## SIP1 (SNF1 protein kinase subunit beta-1) in Saccharomyces cerevisiae [P32578]

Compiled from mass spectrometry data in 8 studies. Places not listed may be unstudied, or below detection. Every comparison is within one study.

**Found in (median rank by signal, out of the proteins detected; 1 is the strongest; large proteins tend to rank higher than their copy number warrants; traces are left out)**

- cultured cells: no. 2700 of 4100 (5 studies, 1500 to 3100)

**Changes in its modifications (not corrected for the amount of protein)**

- S131 phosphorylation (P32578): rapamycin for 1 h vs untreated, in npr1 deletion cells, in Saccharomyces cerevisiae cells grown in synthetic dextrose complete medium: 1.6-fold lower (n=3)
- S133 phosphorylation (P32578): nitrogen starvation vs exponential growth, wild type, in Saccharomyces cerevisiae wild-type cells grown in synthetic dextrose complete medium: 2.6-fold lower (n=6)
- S181 phosphorylation (P32578): starvation vs exponential growth, in Saccharomyces cerevisiae BY4741 cells: 2.4-fold higher (n=2)
- S182 phosphorylation (P32578): nitrogen starvation vs exponential growth, wild type, in Saccharomyces cerevisiae wild-type cells grown in synthetic dextrose complete medium: 1.6-fold higher (n=6)
- S198 phosphorylation (P32578): nitrogen starvation vs exponential growth, wild type, in Saccharomyces cerevisiae wild-type cells grown in synthetic dextrose complete medium: 2-fold higher (n=6)
- S200 phosphorylation (P32578): rapamycin for 1 h vs untreated, in npr1 deletion cells, in Saccharomyces cerevisiae cells grown in synthetic dextrose complete medium: 1.9-fold higher (n=3)
- S200 phosphorylation (P32578): nitrogen starvation vs exponential growth, wild type, in Saccharomyces cerevisiae wild-type cells grown in synthetic dextrose complete medium: 4.3-fold higher (n=6)
- S200 phosphorylation (P32578): starvation vs exponential growth, in Saccharomyces cerevisiae BY4741 cells: 14-fold lower (n=2)
- S206 phosphorylation (P32578): 8 days of starvation vs exponential growth, both untreated, in Saccharomyces cerevisiae cells grown in SD medium: 2.8-fold lower (n=3)
- S206 phosphorylation (P32578): heat shock vs exponential growth, both untreated, in Saccharomyces cerevisiae cells grown in SD medium: 2.1-fold lower (n=3)
- S206 phosphorylation (P32578): nitrogen starvation vs exponential growth, wild type, in Saccharomyces cerevisiae wild-type cells grown in synthetic dextrose complete medium: 4.5-fold higher (n=6)
- S209 phosphorylation (P32578): 8 days of starvation vs exponential growth, both untreated, in Saccharomyces cerevisiae cells grown in SD medium: 2.5-fold lower (n=3)
- S209 phosphorylation (P32578): nitrogen starvation vs exponential growth, wild type, in Saccharomyces cerevisiae wild-type cells grown in synthetic dextrose complete medium: 2-fold higher (n=6)
- S209 phosphorylation (P32578): starvation vs exponential growth, in Saccharomyces cerevisiae BY4741 cells: 3.9-fold lower (n=2)
- S211 phosphorylation (P32578): nitrogen starvation vs exponential growth, wild type, in Saccharomyces cerevisiae wild-type cells grown in synthetic dextrose complete medium: 1.6-fold higher (n=6)
- S220 phosphorylation (P32578): nitrogen starvation vs exponential growth, wild type, in Saccharomyces cerevisiae wild-type cells grown in synthetic dextrose complete medium: 1.9-fold lower (n=6)
- S261 phosphorylation (P32578): nitrogen starvation vs exponential growth, wild type, in Saccharomyces cerevisiae wild-type cells grown in synthetic dextrose complete medium: 1.8-fold lower (n=6)
- S263 phosphorylation (P32578): nitrogen starvation vs exponential growth, wild type, in Saccharomyces cerevisiae wild-type cells grown in synthetic dextrose complete medium: 1.9-fold lower (n=6)
- S295 phosphorylation (P32578): nitrogen starvation vs exponential growth, wild type, in Saccharomyces cerevisiae wild-type cells grown in synthetic dextrose complete medium: 3.4-fold lower (n=6)
- S299 phosphorylation (P32578): starvation vs exponential growth, in Saccharomyces cerevisiae BY4741 cells: 2.5-fold lower (n=2)
- S302 phosphorylation (P32578): nitrogen starvation vs exponential growth, wild type, in Saccharomyces cerevisiae wild-type cells grown in synthetic dextrose complete medium: 2.4-fold lower (n=6)
- S302 phosphorylation (P32578): starvation vs exponential growth, in Saccharomyces cerevisiae BY4741 cells: 2-fold lower (n=2)
- S33 phosphorylation (P32578): nitrogen starvation vs exponential growth, wild type, in Saccharomyces cerevisiae wild-type cells grown in synthetic dextrose complete medium: 1.6-fold higher (n=6)
- S331 phosphorylation (P32578): rapamycin for 1 h vs untreated, in npr1 deletion cells, in Saccharomyces cerevisiae cells grown in synthetic dextrose complete medium: 2.1-fold lower (n=3)
- S331 phosphorylation (P32578): 8 days of starvation vs exponential growth, both untreated, in Saccharomyces cerevisiae cells grown in SD medium: 2.7-fold higher (n=3)
- S331 phosphorylation (P32578): heat shock vs exponential growth, both untreated, in Saccharomyces cerevisiae cells grown in SD medium: 1.8-fold higher (n=3)
- S331 phosphorylation (P32578): nitrogen starvation vs exponential growth, wild type, in Saccharomyces cerevisiae wild-type cells grown in synthetic dextrose complete medium: 2.6-fold lower (n=6)
- S331 phosphorylation (P32578): starvation vs exponential growth, in Saccharomyces cerevisiae BY4741 cells: 1.9-fold higher (n=2)
- S377 phosphorylation (P32578): nitrogen starvation vs exponential growth, wild type, in Saccharomyces cerevisiae wild-type cells grown in synthetic dextrose complete medium: 1.9-fold lower (n=6)
- S381 phosphorylation (P32578): nitrogen starvation vs exponential growth, wild type, in Saccharomyces cerevisiae wild-type cells grown in synthetic dextrose complete medium: 1.7-fold lower (n=6)
- S385 phosphorylation (P32578): starvation vs exponential growth, in Saccharomyces cerevisiae BY4741 cells: 6.7-fold higher (n=2)
- S388 phosphorylation (P32578): 8 days of starvation vs exponential growth, both untreated, in Saccharomyces cerevisiae cells grown in SD medium: quantified only in day 8 untreated (n=3)
- S388 phosphorylation (P32578): nitrogen starvation vs exponential growth, wild type, in Saccharomyces cerevisiae wild-type cells grown in synthetic dextrose complete medium: 2.2-fold lower (n=6)
- S397 phosphorylation (P32578): rapamycin for 1 h vs untreated, in npr1 deletion cells, in Saccharomyces cerevisiae cells grown in synthetic dextrose complete medium: 2.7-fold lower (n=3)
- S397 phosphorylation (P32578): nitrogen starvation vs exponential growth, wild type, in Saccharomyces cerevisiae wild-type cells grown in synthetic dextrose complete medium: 1.9-fold lower (n=6)
- S494 phosphorylation (P32578): heat shock vs exponential growth, both untreated, in Saccharomyces cerevisiae cells grown in SD medium: 4.6-fold higher (n=3)
- S497 phosphorylation (P32578): heat shock vs exponential growth, both untreated, in Saccharomyces cerevisiae cells grown in SD medium: 4.5-fold higher (n=3)
- S51 phosphorylation (P32578): starvation vs exponential growth, in Saccharomyces cerevisiae BY4741 cells: 2-fold lower (n=2)
- S54 phosphorylation (P32578): starvation vs exponential growth, in Saccharomyces cerevisiae BY4741 cells: 3.3-fold lower (n=2)
- S599 phosphorylation (P32578): rapamycin for 1 h vs untreated, in npr1 deletion cells, in Saccharomyces cerevisiae cells grown in synthetic dextrose complete medium: 1.9-fold lower (n=3)
- S599 phosphorylation (P32578): nitrogen starvation vs exponential growth, wild type, in Saccharomyces cerevisiae wild-type cells grown in synthetic dextrose complete medium: 3.9-fold lower (n=6)
- S604 phosphorylation (P32578): nitrogen starvation vs exponential growth, wild type, in Saccharomyces cerevisiae wild-type cells grown in synthetic dextrose complete medium: 4.4-fold lower (n=6)
- S626 phosphorylation (P32578): nitrogen starvation vs exponential growth, wild type, in Saccharomyces cerevisiae wild-type cells grown in synthetic dextrose complete medium: 3.9-fold lower (n=6)
- S628 phosphorylation (P32578): nitrogen starvation vs exponential growth, wild type, in Saccharomyces cerevisiae wild-type cells grown in synthetic dextrose complete medium: 3.5-fold lower (n=6)
- S629 phosphorylation (P32578): nitrogen starvation vs exponential growth, wild type, in Saccharomyces cerevisiae wild-type cells grown in synthetic dextrose complete medium: 3.7-fold lower (n=6)
- S630 phosphorylation (P32578): nitrogen starvation vs exponential growth, wild type, in Saccharomyces cerevisiae wild-type cells grown in synthetic dextrose complete medium: 1.7-fold lower (n=6)
- S643 phosphorylation (P32578): rapamycin for 1 h vs untreated, in npr1 deletion cells, in Saccharomyces cerevisiae cells grown in synthetic dextrose complete medium: 2.1-fold lower (n=3)
- S643 phosphorylation (P32578): nitrogen starvation vs exponential growth, wild type, in Saccharomyces cerevisiae wild-type cells grown in synthetic dextrose complete medium: 2.4-fold lower (n=6)
- S81 phosphorylation (P32578): nitrogen starvation vs exponential growth, wild type, in Saccharomyces cerevisiae wild-type cells grown in synthetic dextrose complete medium: 1.8-fold higher (n=6)
- S82 phosphorylation (P32578): 8 days of starvation vs exponential growth, both untreated, in Saccharomyces cerevisiae cells grown in SD medium: 5.9-fold higher (n=3)
- S82 phosphorylation (P32578): nitrogen starvation vs exponential growth, wild type, in Saccharomyces cerevisiae wild-type cells grown in synthetic dextrose complete medium: 1.8-fold lower (n=6)
- S91 phosphorylation (P32578): rapamycin for 1 h vs untreated, in npr1 deletion cells, in Saccharomyces cerevisiae cells grown in synthetic dextrose complete medium: 2.4-fold lower (n=3)
- T196 phosphorylation (P32578): nitrogen starvation vs exponential growth, wild type, in Saccharomyces cerevisiae wild-type cells grown in synthetic dextrose complete medium: 1.8-fold higher (n=6)
- T196 phosphorylation (P32578): starvation vs exponential growth, in Saccharomyces cerevisiae BY4741 cells: quantified only in Exponential (n=2)
- T202 phosphorylation (P32578): nitrogen starvation vs exponential growth, wild type, in Saccharomyces cerevisiae wild-type cells grown in synthetic dextrose complete medium: 2.3-fold higher (n=6)
- T617 phosphorylation (P32578): nitrogen starvation vs exponential growth, wild type, in Saccharomyces cerevisiae wild-type cells grown in synthetic dextrose complete medium: 3.7-fold lower (n=6)
- T85 phosphorylation (P32578): heat shock vs exponential growth, both untreated, in Saccharomyces cerevisiae cells grown in SD medium: 8-fold higher (n=3)